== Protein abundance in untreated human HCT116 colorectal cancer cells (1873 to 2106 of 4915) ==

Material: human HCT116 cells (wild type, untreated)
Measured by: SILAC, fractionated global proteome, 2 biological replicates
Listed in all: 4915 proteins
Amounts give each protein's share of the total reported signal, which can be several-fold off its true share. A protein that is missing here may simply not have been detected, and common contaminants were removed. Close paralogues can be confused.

YES1 – Tyrosine-protein kinase Yes [46 ppm]
SAP30BP – SAP30-binding protein [46 ppm]
FAM50A – Protein FAM50A [46 ppm]
PCM1 – Pericentriolar material 1 protein [46 ppm]
KDM3B – Lysine-specific demethylase 3B [46 ppm]
DYNLRB1/DYNLRB2 – Dynein light chain roadblock-type 1 [46 ppm]
MRFAP1 – MORF4 family-associated protein 1 [46 ppm]
NSA2 – Ribosome biogenesis protein NSA2 homolog [46 ppm]
ITGA2 – Integrin alpha-2 [46 ppm]
MXRA7 – Matrix-remodeling-associated protein 7 [46 ppm]
PDXDC1 – Pyridoxal-dependent decarboxylase domain-containing protein 1 [46 ppm]
SPCS1 – Signal peptidase complex subunit 1 [46 ppm]
RRP15 – RRP15-like protein [46 ppm]
COPS8 – COP9 signalosome complex subunit 8 [46 ppm]
ATAD2 – ATPase family AAA domain-containing protein 2 [45 ppm]
PDXK – Pyridoxal kinase [45 ppm]
SQOR – Sulfide:quinone oxidoreductase, mitochondrial [45 ppm]
MRPL11 – Large ribosomal subunit protein uL11m [45 ppm]
GSPT2 – Eukaryotic peptide chain release factor GTP-binding subunit ERF3B [45 ppm]
UFM1 – Ubiquitin-fold modifier 1 [45 ppm]
BRAT1 – Integrator complex assembly factor BRAT1 [45 ppm]
NUP214 – Nuclear pore complex protein Nup214 [45 ppm]
HLA-C – HLA class I histocompatibility antigen, C alpha chain [45 ppm]
FERMT1 – Fermitin family homolog 1 [45 ppm]
DDX10 – Probable ATP-dependent RNA helicase DDX10 [45 ppm]
UBE2G1 – Ubiquitin-conjugating enzyme E2 G1 [45 ppm]
ABHD14B – Putative protein-lysine deacylase ABHD14B [45 ppm]
PAWR – PRKC apoptosis WT1 regulator protein [45 ppm]
DDX49 – Probable ATP-dependent RNA helicase DDX49 [45 ppm]
SNRPE – Small nuclear ribonucleoprotein E [45 ppm]
NDUFA5 – NADH dehydrogenase [ubiquinone] 1 alpha subcomplex subunit 5 [45 ppm]
FAM98B – Protein FAM98B [45 ppm]
TIPRL – TIP41-like protein [45 ppm]
ACAD9 – Complex I assembly factor ACAD9, mitochondrial [45 ppm]
MAD2L1 – Mitotic spindle assembly checkpoint protein MAD2A [45 ppm]
ARPP19 – cAMP-regulated phosphoprotein 19 [45 ppm]
HCCS – Holocytochrome c-type synthase [45 ppm]
RPS27L – Ribosomal protein eS27-like [45 ppm]
ATP5MK – ATP synthase F(0) complex subunit k, mitochondrial [45 ppm]
NFS1 – Cysteine desulfurase [45 ppm]
ABCD3 – ATP-binding cassette sub-family D member 3 [45 ppm]
MIPEP – Mitochondrial intermediate peptidase [44 ppm]
SCRIB – Protein scribble homolog [44 ppm]
ARL8B – ADP-ribosylation factor-like protein 8B [44 ppm]
DNAJC11 – DnaJ homolog subfamily C member 11 [44 ppm]
AKR7A2 – Aflatoxin B1 aldehyde reductase member 2 [44 ppm]
NUP35 – Nucleoporin NUP35 [44 ppm]
CISD1 – CDGSH iron-sulfur domain-containing protein 1 [44 ppm]
ZW10 – Centromere/kinetochore protein zw10 homolog [44 ppm]
DHCR7 – 7-dehydrocholesterol reductase [44 ppm]
HBS1L – HBS1-like protein [44 ppm]
SUMF2 – Inactive C-alpha-formylglycine-generating enzyme 2 [44 ppm]
NCAPH – Condensin complex subunit 2 [44 ppm]
PTK7 – Inactive tyrosine-protein kinase 7 [44 ppm]
RALA – Ras-related protein Ral-A [44 ppm]
KIF4A – Chromosome-associated kinesin KIF4A [44 ppm]
PKN2 – Serine/threonine-protein kinase N2 [44 ppm]
ARPC3 – Actin-related protein 2/3 complex subunit 3 [44 ppm]
ASCC3 – Activating signal cointegrator 1 complex subunit 3 [44 ppm]
TERF2IP – Telomeric repeat-binding factor 2-interacting protein 1 [44 ppm]
MTA1 – Metastasis-associated protein MTA1 [44 ppm]
NIPSNAP2 – Protein NipSnap homolog 2 [44 ppm]
NUCB2 – Nucleobindin-2 [44 ppm]
ARF5 – ADP-ribosylation factor 5 [43 ppm]
VPS4A – Vacuolar protein sorting-associated protein 4A [43 ppm]
TACC3 – Transforming acidic coiled-coil-containing protein 3 [43 ppm]
DHX16 – Pre-mRNA-splicing factor ATP-dependent RNA helicase DHX16 [43 ppm]
CD2BP2 – CD2 antigen cytoplasmic tail-binding protein 2 [43 ppm]
PPP1R9B – Neurabin-2 [43 ppm]
MRPS34 – Small ribosomal subunit protein mS34 [43 ppm]
UQCRB – Cytochrome b-c1 complex subunit 7 [43 ppm]
WDR18 – WD repeat-containing protein 18 [43 ppm]
GALK1 – Galactokinase [43 ppm]
NOP16 – Nucleolar protein 16 [43 ppm]
UBA5 – Ubiquitin-like modifier-activating enzyme 5 [43 ppm]
TOMM6 – Mitochondrial import receptor subunit TOM6 homolog [43 ppm]
CFL2 – Cofilin-2 [43 ppm]
PPP4R1 – Serine/threonine-protein phosphatase 4 regulatory subunit 1 [43 ppm]
NIP7 – 60S ribosome subunit biogenesis protein NIP7 homolog [43 ppm]
MRPL39 – Large ribosomal subunit protein mL39 [43 ppm]
AP2A2 – AP-2 complex subunit alpha-2 [43 ppm]
TRIP13 – Pachytene checkpoint protein 2 homolog [43 ppm]
UBQLN2 – Ubiquilin-2 [42 ppm]
LIG3 – DNA ligase 3 [42 ppm]
TRIR – Telomerase RNA component interacting RNase [42 ppm]
NLE1 – Notchless protein homolog 1 [42 ppm]
CPSF1 – Cleavage and polyadenylation specificity factor subunit 1 [42 ppm]
RBX1 – E3 ubiquitin-protein ligase RBX1 [42 ppm]
AFG2A – ATPase family gene 2 protein homolog A [42 ppm]
EIF1AX – Eukaryotic translation initiation factor 1A, X-chromosomal [42 ppm]
MAVS – Mitochondrial antiviral-signaling protein [42 ppm]
RPF1 – Ribosome production factor 1 [42 ppm]
IMPDH1 – Inosine-5'-monophosphate dehydrogenase 1 [42 ppm]
GNG12 – Guanine nucleotide-binding protein G(I)/G(S)/G(O) subunit gamma-12 [42 ppm]
MRPL3 – Large ribosomal subunit protein uL3m [42 ppm]
PPP6R1 – Serine/threonine-protein phosphatase 6 regulatory subunit 1 [42 ppm]
AKR1B1 – Aldo-keto reductase family 1 member B1 [42 ppm]
PFDN4 – Prefoldin subunit 4 [42 ppm]
SEC24C – Protein transport protein Sec24C [41 ppm]
PDCD10 – Programmed cell death protein 10 [41 ppm]
SEC22B – Vesicle-trafficking protein SEC22b [41 ppm]
PTPA – Serine/threonine-protein phosphatase 2A activator [41 ppm]
SMARCB1 – SWI/SNF-related matrix-associated actin-dependent regulator of chromatin subfamily B member 1 [41 ppm]
PNO1 – RNA-binding protein PNO1 [41 ppm]
EPS8 – Epidermal growth factor receptor kinase substrate 8 [41 ppm]
CPD – Carboxypeptidase D [41 ppm]
STXBP2 – Syntaxin-binding protein 2 [41 ppm]
SRXN1 – Sulfiredoxin-1 [41 ppm]
NDRG3 – Protein NDRG3 [41 ppm]
ECH1 – Delta(3,5)-Delta(2,4)-dienoyl-CoA isomerase, mitochondrial [41 ppm]
NDUFA13 – NADH dehydrogenase [ubiquinone] 1 alpha subcomplex subunit 13 [41 ppm]
KIF23 – Kinesin-like protein KIF23 [41 ppm]
FANCI – Fanconi anemia group I protein [41 ppm]
SIN3A – Paired amphipathic helix protein Sin3a [41 ppm]
BCAT2 – Branched-chain-amino-acid aminotransferase, mitochondrial [41 ppm]
RANBP9 – Ran-binding protein 9 [41 ppm]
RMDN1 – Regulator of microtubule dynamics protein 1 [41 ppm]
OGFOD1 – Prolyl 3-hydroxylase OGFOD1 [41 ppm]
MRPS25 – Small ribosomal subunit protein mS25 [41 ppm]
POLR1E – DNA-directed RNA polymerase I subunit RPA49 [41 ppm]
ATP6V0D1 – V-type proton ATPase subunit d 1 [41 ppm]
MRRF – Ribosome-recycling factor, mitochondrial [41 ppm]
MYO1E – Unconventional myosin-Ie [41 ppm]
LEMD3 – Inner nuclear membrane protein Man1 [41 ppm]
AP3M1 – AP-3 complex subunit mu-1 [41 ppm]
REXO2 – Oligoribonuclease, mitochondrial [41 ppm]
IST1 – IST1 homolog [41 ppm]
PPAN – Suppressor of SWI4 1 homolog [41 ppm]
CSTF1 – Cleavage stimulation factor subunit 1 [41 ppm]
GTF3C1 – General transcription factor 3C polypeptide 1 [41 ppm]
FAF1 – FAS-associated factor 1 [41 ppm]
ARID1A – AT-rich interactive domain-containing protein 1A [41 ppm]
PRKCD – Protein kinase C delta type [41 ppm]
SMARCC2 – SWI/SNF complex subunit SMARCC2 [40 ppm]
MGST1 – Microsomal glutathione S-transferase 1 [40 ppm]
GEMIN4 – Gem-associated protein 4 [40 ppm]
FIS1 – Mitochondrial fission 1 protein [40 ppm]
TMED7 – Transmembrane emp24 domain-containing protein 7 [40 ppm]
HMBS – Porphobilinogen deaminase [40 ppm]
BLM – RecQ-like DNA helicase BLM [40 ppm]
PSMG2 – Proteasome assembly chaperone 2 [40 ppm]
TFIP11 – Tuftelin-interacting protein 11 [40 ppm]
PPP4R3A – Serine/threonine-protein phosphatase 4 regulatory subunit 3A [40 ppm]
MRPL50 – Large ribosomal subunit protein mL50 [40 ppm]
LEO1 – RNA polymerase-associated protein LEO1 [40 ppm]
SDF4 – 45 kDa calcium-binding protein [40 ppm]
NGDN – Neuroguidin [40 ppm]
GPATCH4 – G patch domain-containing protein 4 [40 ppm]
SRP19 – Signal recognition particle 19 kDa protein [40 ppm]
TMA16 – Translation machinery-associated protein 16 [40 ppm]
GATAD2B – Transcriptional repressor p66-beta [40 ppm]
RBM22 – Pre-mRNA-splicing factor RBM22 [40 ppm]
MPI – Mannose-6-phosphate isomerase [40 ppm]
EIF1AD – Probable RNA-binding protein EIF1AD [40 ppm]
RBM15 – RNA-binding protein 15 [40 ppm]
RPAP3 – RNA polymerase II-associated protein 3 [40 ppm]
ZNF622 – Cytoplasmic 60S subunit biogenesis factor ZNF622 [40 ppm]
CWC27 – Spliceosome-associated protein CWC27 homolog [39 ppm]
CPT1A – Carnitine O-palmitoyltransferase 1, liver isoform [39 ppm]
DRAP1 – Dr1-associated corepressor [39 ppm]
NDUFB10 – NADH dehydrogenase [ubiquinone] 1 beta subcomplex subunit 10 [39 ppm]
EHD2 – EH domain-containing protein 2 [39 ppm]
CUL4B – Cullin-4B [39 ppm]
MRM3 – rRNA methyltransferase 3, mitochondrial [39 ppm]
HLA-H – Putative HLA class I histocompatibility antigen, alpha chain H [39 ppm]
P4HA1 – Prolyl 4-hydroxylase subunit alpha-1 [39 ppm]
COX6C – Cytochrome c oxidase subunit 6C [39 ppm]
KIF11 – Kinesin-like protein KIF11 [39 ppm]
AARSD1 – Alanyl-tRNA editing protein Aarsd1 [39 ppm]
NHLRC2 – NHL repeat-containing protein 2 [39 ppm]
MPST – 3-mercaptopyruvate sulfurtransferase [39 ppm]
PLK1 – Serine/threonine-protein kinase PLK1 [39 ppm]
TOMM5 – Mitochondrial import receptor subunit TOM5 homolog [39 ppm]
UBE2G2 – Ubiquitin-conjugating enzyme E2 G2 [39 ppm]
ETHE1 – Persulfide dioxygenase ETHE1, mitochondrial [39 ppm]
MAP2K4 – Dual specificity mitogen-activated protein kinase kinase 4 [39 ppm]
CNBP – CCHC-type zinc finger nucleic acid binding protein [39 ppm]
ARPC5L – Actin-related protein 2/3 complex subunit 5-like protein [39 ppm]
UBE2C – Ubiquitin-conjugating enzyme E2 C [39 ppm]
EIF4EBP1 – Eukaryotic translation initiation factor 4E-binding protein 1 [39 ppm]
GET4 – Golgi to ER traffic protein 4 homolog [39 ppm]
MRPL47 – Large ribosomal subunit protein uL29m [39 ppm]
MRPL43 – Large ribosomal subunit protein mL43 [39 ppm]
NUP43 – Nucleoporin Nup43 [39 ppm]
CDC20 – Cell division cycle protein 20 homolog [39 ppm]
PIR – Pirin [38 ppm]
LSG1 – Large subunit GTPase 1 homolog [38 ppm]
TMEM43 – Transmembrane protein 43 [38 ppm]
MIA3 – Transport and Golgi organization protein 1 homolog [38 ppm]
UBXN7 – UBX domain-containing protein 7 [38 ppm]
CNP – 2',3'-cyclic-nucleotide 3'-phosphodiesterase [38 ppm]
ILK – Scaffold protein ILK [38 ppm]
ABHD11 – sn-1-specific diacylglycerol lipase ABHD11 [38 ppm]
ADPRS – ADP-ribosylhydrolase ARH3 [38 ppm]
RHEB – GTP-binding protein Rheb [38 ppm]
MTOR – Serine/threonine-protein kinase mTOR [38 ppm]
SUN1 – SUN domain-containing protein 1 [38 ppm]
GATAD2A – Transcriptional repressor p66-alpha [38 ppm]
GGCT – Gamma-glutamylcyclotransferase [38 ppm]
NAPRT – Nicotinate phosphoribosyltransferase [38 ppm]
PPP2R1B – Serine/threonine-protein phosphatase 2A 65 kDa regulatory subunit A beta isoform [38 ppm]
UBE2V2 – Ubiquitin-conjugating enzyme E2 variant 2 [38 ppm]
RUFY1 – RUN and FYVE domain-containing protein 1 [38 ppm]
SF3B4 – Splicing factor 3B subunit 4 [37 ppm]
SYF2 – Pre-mRNA-splicing factor SYF2 [37 ppm]
CRLF3 – Cytokine receptor-like factor 3 [37 ppm]
ARPC5 – Actin-related protein 2/3 complex subunit 5 [37 ppm]
ERI1 – 3'-5' exoribonuclease 1 [37 ppm]
URB1 – Nucleolar pre-ribosomal-associated protein 1 [37 ppm]
CRK – Adapter molecule crk [37 ppm]
MFAP1 – Microfibrillar-associated protein 1 [37 ppm]
NDUFA9 – NADH dehydrogenase [ubiquinone] 1 alpha subcomplex subunit 9, mitochondrial [37 ppm]
NDUFV2 – NADH dehydrogenase [ubiquinone] flavoprotein 2, mitochondrial [37 ppm]
PIH1D1 – PIH1 domain-containing protein 1 [37 ppm]
ATP6V1G1 – V-type proton ATPase subunit G 1 [37 ppm]
PPIG – Peptidyl-prolyl cis-trans isomerase G [37 ppm]
GNAI1 – Guanine nucleotide-binding protein G(i) subunit alpha-1 [37 ppm]
TTC27 – Tetratricopeptide repeat protein 27 [37 ppm]
METTL16 – RNA N(6)-adenosine-methyltransferase METTL16 [37 ppm]
AP1M1 – AP-1 complex subunit mu-1 [37 ppm]
GAA – Lysosomal alpha-glucosidase [37 ppm]
GPHN – Gephyrin [37 ppm]
TXLNA – Alpha-taxilin [37 ppm]
ECI2 – Enoyl-CoA delta isomerase 2 [36 ppm]
RPP30 – Ribonuclease P protein subunit p30 [36 ppm]
PTPN23 – Tyrosine-protein phosphatase non-receptor type 23 [36 ppm]
LSM8 – U6 snRNA-associated Sm-like protein LSm8 [36 ppm]
YRDC – Threonylcarbamoyl-AMP synthase [36 ppm]
SH3BP1/BARGIN – SH3 domain-binding protein 1 [36 ppm]
DPF2 – Zinc finger protein ubi-d4 [36 ppm]
DCP1A – mRNA-decapping enzyme 1A [36 ppm]
CHMP4B – Charged multivesicular body protein 4b [36 ppm]
MRPS17 – Small ribosomal subunit protein uS17m [36 ppm]
MAP1S – Microtubule-associated protein 1S [36 ppm]